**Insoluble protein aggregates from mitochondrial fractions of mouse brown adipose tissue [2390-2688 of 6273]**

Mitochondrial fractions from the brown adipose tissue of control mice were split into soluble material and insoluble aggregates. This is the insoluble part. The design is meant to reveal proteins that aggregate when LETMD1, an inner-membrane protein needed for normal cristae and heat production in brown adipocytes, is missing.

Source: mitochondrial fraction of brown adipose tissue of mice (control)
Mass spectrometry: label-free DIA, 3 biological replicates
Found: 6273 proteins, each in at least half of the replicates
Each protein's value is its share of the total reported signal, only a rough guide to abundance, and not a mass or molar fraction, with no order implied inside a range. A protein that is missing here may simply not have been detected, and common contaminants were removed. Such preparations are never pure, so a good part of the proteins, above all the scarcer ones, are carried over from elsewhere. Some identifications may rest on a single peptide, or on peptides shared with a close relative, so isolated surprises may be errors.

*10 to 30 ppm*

| Gene | Protein |
| --- | --- |
| 0610012G03Rik | RIKEN cDNA 0610012G03 gene |
| 1190005I06Rik | Uncharacterized protein C16orf74 homolog |
| Aak1 | AP2-associated protein kinase 1 |
| Abce1 | ATP-binding cassette sub-family E member 1 |
| Ablim1 | Actin-binding LIM protein 1 |
| Acot8 | Acyl-coenzyme A thioesterase 8 |
| Acp6 | Lysophosphatidic acid phosphatase type 6 |
| Actbl2 | Beta-actin-like protein 2 |
| Actn1 | Alpha-actinin-1 |
| Actn2 | Alpha-actinin-2 |
| Actr10 | Actin-related protein 10 |
| Adcy6 | Adenylate cyclase type 6 |
| Ahsg | Alpha-2-HS-glycoprotein |
| Airim | AFG2-interacting ribosome maturation factor |
| Akap12 | A-kinase anchor protein 12 |
| Akap13 | A-kinase anchor protein 13 |
| Akr1b1 | Aldo-keto reductase family 1 member B1 |
| Akt2 | RAC-beta serine/threonine-protein kinase |
| Alas1 | 5-aminolevulinate synthase, non-specific, mitochondrial |
| Alox12 | Polyunsaturated fatty acid lipoxygenase ALOX12 |
| Ap1g1 | AP-1 complex subunit gamma-1 |
| Ap1s1 | AP-1 complex subunit sigma-1A |
| Ap5z1 | AP-5 complex subunit zeta-1 |
| Apoc4 | Apolipoprotein C-IV |
| Aqp1 | Aquaporin-1 |
| Arap1 | Arf-GAP with Rho-GAP domain, ANK repeat and PH domain-containing protein 1 |
| Arap3 | Arf-GAP with Rho-GAP domain, ANK repeat and PH domain-containing protein 3 |
| Arfip1 | Arfaptin-1 |
| Arhgap29 | Rho GTPase-activating protein 29 |
| Arhgap6 | Rho GTPase-activating protein 6 |
| Arhgef12 | Rho guanine nucleotide exchange factor 12 |
| Arhgef7 | Rho guanine nucleotide exchange factor 7 |
| Arl15 | ADP-ribosylation factor-like protein 15 |
| Arl3 | ADP-ribosylation factor-like protein 3 |
| Arpc5 | Actin-related protein 2/3 complex subunit 5 |
| Aspg | 60 kDa lysophospholipase |
| Atg101 | Autophagy-related protein 101 |
| Bax | Apoptosis regulator BAX |
| Btd | Biotinidase |
| C2cd2 | C2 domain-containing protein 2 |
| Capn7 | Calpain-7 |
| Carhsp1 | Calcium-regulated heat stable protein 1 |
| Ccm2 | Cerebral cavernous malformations protein 2 homolog |
| Cdipt | CDP-diacylglycerol--inositol 3-phosphatidyltransferase |
| Cdk16 | Cyclin-dependent kinase 16 |
| Cebpb | CCAAT/enhancer-binding protein beta |
| Cenpv | Centromere protein V |
| Chkb | Choline/ethanolamine kinase |
| Chmp2b | Charged multivesicular body protein 2b |
| Cog3 | Component of oligomeric Golgi complex 3 |
| Commd9 | COMM domain-containing protein 9 |
| Cops2 | COP9 signalosome complex subunit 2 |
| Cops6 | COP9 signalosome complex subunit 6 |
| Coro1a | Coronin-1A |
| Cpd | Carboxypeptidase D |
| Crip1 | Cysteine-rich protein 1 |
| Cryab | Alpha-crystallin B chain |
| Csnk1g3 | Casein kinase I isoform gamma-3 |
| Csnk2a2 | Casein kinase II subunit alpha' |
| Csnk2b | Casein kinase II subunit beta |
| Ctdsp1 | Carboxy-terminal domain RNA polymerase II polypeptide A small phosphatase 1 |
| Ctnnb1 | Catenin beta-1 |
| Ctse | Cathepsin E |
| D2hgdh | D-2-hydroxyglutarate dehydrogenase, mitochondrial |
| Dagla | Diacylglycerol lipase-alpha |
| Dctn5 | Dynactin subunit 5 |
| Dctn6 | Dynactin subunit 6 |
| Ddx21 | Nucleolar RNA helicase 2 |
| Dennd2b | DENN domain-containing protein 2B |
| Dhcr7 | 7-dehydrocholesterol reductase |
| Dhx9 | DEAH box protein 9 |
| Diaph2 | Protein diaphanous homolog 2 |
| Dnaja4 | DnaJ homolog subfamily A member 4 |
| Dnajb12 | DnaJ homolog subfamily B member 12 |
| Dnajb14 | DnaJ homolog subfamily B member 14 |
| Dnajb2 | DnaJ homolog subfamily B member 2 |
| Dusp3 | Dual specificity protein phosphatase 3 |
| Ears2 | Nondiscriminating glutamyl-tRNA synthetase EARS2, mitochondrial |
| Echdc2 | Enoyl-CoA hydratase domain-containing protein 2, mitochondrial |
| Eif2b2 | Translation initiation factor eIF2B subunit beta |
| Eif2s3y | Eukaryotic translation initiation factor 2 subunit 3, Y-linked |
| Eif3k | Eukaryotic translation initiation factor 3 subunit K |
| Emc10 | ER membrane protein complex subunit 10 |
| Endod1 | Endonuclease domain-containing 1 protein |
| Eng | Endoglin |
| Erp44 | Endoplasmic reticulum resident protein 44 |
| Esd | S-formylglutathione hydrolase |
| Ewsr1 | RNA-binding protein EWS |
| Exoc2 | Exocyst complex component 2 |
| Exoc8 | Exocyst complex component 8 |
| Exog | Nuclease EXOG, mitochondrial |
| F11r | Junctional adhesion molecule A |
| F3 | Tissue factor |
| Fahd1 | Oxaloacetate tautomerase FAHD1, mitochondrial |
| Farp1 | FERM, ARHGEF and pleckstrin domain-containing protein 1 |
| Fastkd2 | FAST kinase domain-containing protein 2, mitochondrial |
| Fcho2 | F-BAR domain only protein 2 |
| Fdx1 | Adrenodoxin, mitochondrial |
| Fgf2 | Fibroblast growth factor 2 |
| Fhl1 | Four and a half LIM domains protein 1 |
| Fig4 | Polyphosphoinositide phosphatase |
| Fkbp1a | Peptidyl-prolyl cis-trans isomerase FKBP1A |
| Fmnl1 | Formin-like protein 1 |
| Fmo5 | Flavin-containing monooxygenase 5 |
| Fus | RNA-binding protein FUS |
| Gatc | Glutamyl-tRNA(Gln) amidotransferase subunit C, mitochondrial |
| Gdi1 | Rab GDP dissociation inhibitor alpha |
| Gga1 | ADP-ribosylation factor-binding protein GGA1 |
| Ggt5 | Glutathione hydrolase 5 proenzyme |
| Gigyf2 | GRB10-interacting GYF protein 2 |
| Glipr2 | Golgi-associated plant pathogenesis-related protein 1 |
| Glrx2 | Glutaredoxin-2, mitochondrial |
| Gnl1 | Guanine nucleotide-binding protein-like 1 |
| Golga4 | Golgin subfamily A member 4 |
| Golga5 | Golgin subfamily A member 5 |
| Gpc4 | Glypican-4 |
| Gprc5b | G-protein coupled receptor family C group 5 member B |
| Grhpr | Glyoxylate reductase/hydroxypyruvate reductase |
| Grk3 | G protein-coupled receptor kinase 3 |
| Grk6 | G protein-coupled receptor kinase 6 |
| Gstm2 | Glutathione S-transferase Mu 2 |
| Gstt2 | Glutathione S-transferase theta-2 |
| Gucy1b1 | Guanylate cyclase soluble subunit beta-1 |
| Gulp1 | PTB domain-containing engulfment adapter protein 1 |
| Gys2 | Glycogen [starch] synthase, liver |
| Hagh | Hydroxyacylglutathione hydrolase, mitochondrial |
| Hdac1 | Histone deacetylase 1 |
| Hdhd2 | Haloacid dehalogenase-like hydrolase domain-containing protein 2 |
| Hdhd3 | Haloacid dehalogenase-like hydrolase domain-containing protein 3 |
| Hint1 | Adenosine 5'-monophosphoramidase HINT1 |
| Hkdc1 | Hexokinase HKDC1 |
| Hp | Haptoglobin |
| Hspa4l | Heat shock 70 kDa protein 4L |
| Impa1 | Inositol-1-monophosphatase |
| Irgm1 | Immunity-related GTPase family M protein 1 |
| Itih4 | Inter alpha-trypsin inhibitor, heavy chain 4 |
| Itih5 | Inter-alpha-trypsin inhibitor heavy chain H5 |
| Jmjd6 | Bifunctional arginine demethylase and lysyl-hydroxylase JMJD6 |
| Khdrbs1 | KH domain-containing, RNA-binding, signal transduction-associated protein 1 |
| Lactb2 | Endoribonuclease LACTB2 |
| Lars1 | Leucine--tRNA ligase, cytoplasmic |
| Lclat1 | Lysocardiolipin acyltransferase 1 |
| Lgals3 | Galectin-3 |
| Limch1 | LIM and calponin homology domains-containing protein 1 |
| Lire1 | LINE-1 retrotransposable element ORF1 protein |
| Llgl1 | Lethal(2) giant larvae protein homolog 1 |
| Lrch1 | Leucine-rich repeat and calponin homology domain-containing protein 1 |
| Lrch3 | DISP complex protein LRCH3 |
| Lrrfip1 | Leucine-rich repeat flightless-interacting protein 1 |
| Luzp1 | Leucine zipper protein 1 |
| Lyrm4 | LYR motif-containing protein 4 |
| Lyve1 | Lymphatic vessel endothelial hyaluronic acid receptor 1 |
| Man2a1 | Alpha-mannosidase 2 |
| Map1s | Microtubule-associated protein 1S |
| Matr3 | Matrin-3 |
| Mb | Myoglobin |
| Me3 | NADP-dependent malic enzyme, mitochondrial |
| Metap1 | Methionine aminopeptidase 1 |
| Mettl16 | RNA N(6)-adenosine-methyltransferase METTL16 |
| Mical3 | [F-actin]-monooxygenase MICAL3 |
| Mief1 | Mitochondrial dynamics protein MID51 |
| Mocs1 | Molybdenum cofactor biosynthesis protein 1 |
| mt-Nd2 | NADH-ubiquinone oxidoreductase chain 2 |
| Mtg1 | Mitochondrial ribosome-associated GTPase 1 |
| Mtss1 | Protein MTSS 1 |
| Mybpc1 | Myosin-binding protein C, slow-type |
| Mycbp | c-Myc-binding protein |
| Myh11 | Myosin-11 |
| Myo19 | Unconventional myosin-XIX |
| Myo5c | Myosin VC |
| Naalad2 | N-acetylated-alpha-linked acidic dipeptidase 2 |
| Napepld | N-acyl-phosphatidylethanolamine-hydrolyzing phospholipase D |
| Ncoa4 | Nuclear receptor coactivator 4 |
| Ndufaf6 | NADH dehydrogenase (ubiquinone) complex I, assembly factor 6 |
| Nectin2 | Nectin-2 |
| Nln | Neurolysin, mitochondrial |
| Nmt2 | Glycylpeptide N-tetradecanoyltransferase 2 |
| Odr4 | Protein odr-4 homolog |
| Oxsm | 3-oxoacyl-[acyl-carrier-protein] synthase, mitochondrial |
| Pacs2 | Phosphofurin acidic cluster sorting protein 2 |
| Parp4 | Protein mono-ADP-ribosyltransferase PARP4 |
| Pcmt1 | Protein-L-isoaspartate(D-aspartate) O-methyltransferase |
| Pctp | Phosphatidylcholine transfer protein |
| Pex10 | Peroxisome biogenesis factor 10 |
| Pgam5 | Serine/threonine-protein phosphatase PGAM5, mitochondrial |
| Phgdh | D-3-phosphoglycerate dehydrogenase |
| Phkb | Phosphorylase b kinase regulatory subunit beta |
| Pik3c3 | Phosphatidylinositol 3-kinase catalytic subunit type 3 |
| Pip5k1c | Phosphatidylinositol 4-phosphate 5-kinase type-1 gamma |
| Pklr | Pyruvate kinase |
| Pla2g6 | 85/88 kDa calcium-independent phospholipase A2 |
| Plch1 | 1-phosphatidylinositol 4,5-bisphosphate phosphodiesterase eta-1 |
| Plin5 | Perilipin-5 |
| Plpp3 | Phospholipid phosphatase 3 |
| Plpp6 | Polyisoprenoid diphosphate/phosphate phosphohydrolase PLPP6 |
| Pmvk | Phosphomevalonate kinase |
| Pnp | Purine nucleoside phosphorylase |
| Pnpla6 | Patatin-like phospholipase domain-containing protein 6 |
| Pomgnt2 | Protein O-linked-mannose beta-1,4-N-acetylglucosaminyltransferase 2 |
| Ppdpf | Pancreatic progenitor cell differentiation and proliferation factor |
| Ppp2r5d | Serine/threonine-protein phosphatase 2A 56 kDa regulatory subunit |
| Prg3 | Proteoglycan 3 |
| Prkab1 | 5'-AMP-activated protein kinase subunit beta-1 |
| Prpf31 | U4/U6 small nuclear ribonucleoprotein Prp31 |
| Prpf40a | Pre-mRNA-processing factor 40 homolog A |
| Psma2 | Proteasome subunit alpha type-2 |
| Psma5 | Proteasome subunit alpha type-5 |
| Psmc4 | 26S proteasome regulatory subunit 6B |
| Psmc5 | 26S proteasome regulatory subunit 8 |
| Psmd12 | 26S proteasome non-ATPase regulatory subunit 12 |
| Psmd5 | 26S proteasome non-ATPase regulatory subunit 5 |
| Psmd7 | 26S proteasome non-ATPase regulatory subunit 7 |
| Psme2 | Proteasome activator complex subunit 2 |
| Ptpa | Serine/threonine-protein phosphatase 2A activator |
| Ptprm | Receptor-type tyrosine-protein phosphatase mu |
| Purg | Purine-rich element-binding protein gamma |
| Q9CWB7 | Glutaredoxin-like protein C5orf63 homolog |
| QNG1 | Queuosine 5'-phosphate N-glycosylase/hydrolase |
| Qrsl1 | Glutamyl-tRNA(Gln) amidotransferase subunit A, mitochondrial |
| Rab34 | Ras-related protein Rab-34 |
| Rab3d | Ras-related protein Rab-3D |
| Rabgap1l | Rab GTPase-activating protein 1-like |
| Rabgef1 | Rab5 GDP/GTP exchange factor |
| Rac3 | Ras-related C3 botulinum toxin substrate 3 |
| Ralbp1 | RalA-binding protein 1 |
| Ralgapa1 | Ral GTPase-activating protein subunit alpha-1 |
| Ralgapb | Ral GTPase-activating protein subunit beta |
| Rangap1 | Ran GTPase-activating protein 1 |
| Rbfa | Putative ribosome-binding factor A, mitochondrial |
| Rfc5 | Replication factor C subunit 5 |
| Rgcc | Regulator of cell cycle RGCC |
| Rida | 2-iminobutanoate/2-iminopropanoate deaminase |
| Rin3 | Ras and Rab interactor 3 |
| Rmdn2 | Regulator of microtubule dynamics protein 2 |
| Rnf13 | E3 ubiquitin-protein ligase RNF13 |
| Rp2 | Protein XRP2 |
| Rps19bp1 | Active regulator of SIRT1 |
| Rpusd4 | Pseudouridylate synthase RPUSD4, mitochondrial |
| S100a13 | Protein S100-A13 |
| Sae1 | SUMO-activating enzyme subunit 1 |
| Scaf8 | SR-related and CTD-associated factor 8 |
| Scamp3 | Secretory carrier-associated membrane protein |
| Sdc4 | Syndecan-4 |
| Sec61g | Protein transport protein Sec61 subunit gamma |
| Selenot | Thioredoxin reductase-like selenoprotein T |
| Serinc3 | Serine incorporator 3 |
| Serpine2 | Glia-derived nexin |
| Sh3bgrl | Adapter Sh3bgrl |
| Shmt1 | Serine hydroxymethyltransferase, cytosolic |
| Sirt5 | NAD-dependent protein deacylase sirtuin-5, mitochondrial |
| Slc25a36 | Solute carrier family 25 member 36 |
| Slc44a3 | Choline transporter-like protein 3 |
| Smap1 | Stromal membrane-associated protein 1 |
| Snap29 | Synaptosomal-associated protein 29 |
| Snrpb/Snrpn | Small nuclear ribonucleoprotein-associated protein B |
| Snrpg | Small nuclear ribonucleoprotein G |
| Snx27 | Sorting nexin-27 |
| Srebf1 | Sterol regulatory element-binding protein 1 |
| Stau1 | Double-stranded RNA-binding protein Staufen homolog 1 |
| Steep1 | STING ER exit protein |
| Stk10 | Serine/threonine-protein kinase 10 |
| Stk11 | Serine/threonine-protein kinase STK11 |
| Strn3 | Striatin-3 |
| Stxbp1 | Syntaxin-binding protein 1 |
| Sugt1 | Protein SGT1 homolog |
| Surf4 | Surfeit locus protein 4 |
| Synj1 | Phosphoinositide 5-phosphatase |
| Sypl1 | Synaptophysin-like protein 1 |
| Tap1 | Antigen peptide transporter 1 |
| Tapbpl | Tapasin-related protein |
| Tbc1d5 | TBC1 domain family member 5 |
| Tdrp | Testis development-related protein |
| Tex264 | Testis-expressed protein 264 homolog |
| Tjp1 | Tight junction protein 1 |
| Tk2 | Thymidine kinase 2, mitochondrial |
| Tmed1 | Transmembrane emp24 domain-containing protein 1 |
| Tmem106a | Transmembrane protein 106A |
| Tmem177 | Transmembrane protein 177 |
| Tpcn1 | Two pore calcium channel protein 1 |
| Trabd | TraB domain-containing protein |
| Txlna | Alpha-taxilin |
| Txn2 | Thioredoxin, mitochondrial |
| Txnrd1 | Thioredoxin reductase 1, cytoplasmic |
| Ube2k | Ubiquitin-conjugating enzyme E2 K |
| Ube2v1 | Ubiquitin-conjugating enzyme E2 variant 1 |
| Ubl3 | Ubiquitin-like protein 3 |
| Ubxn1 | UBX domain-containing protein 1 |
| Uevld | Ubiquitin-conjugating enzyme E2 variant 3 |
| Usp12 | Ubiquitin carboxyl-terminal hydrolase 12 |
| Usp9x | Ubiquitin carboxyl-terminal hydrolase 9X |
| Uxt | Protein UXT |
| Vps26b | Vacuolar protein sorting-associated protein 26B |
| Vps35l | VPS35 endosomal protein-sorting factor-like |
| Vps36 | Vacuolar protein-sorting-associated protein 36 |
| Vps51 | Vacuolar protein sorting-associated protein 51 homolog |
| Vrk1 | Serine/threonine-protein kinase VRK1 |
| Washc3 | WASH complex subunit 3 |
| Yipf4 | Protein YIPF4 |
| Zc3h7b | Zinc finger CCCH type-containing 7B |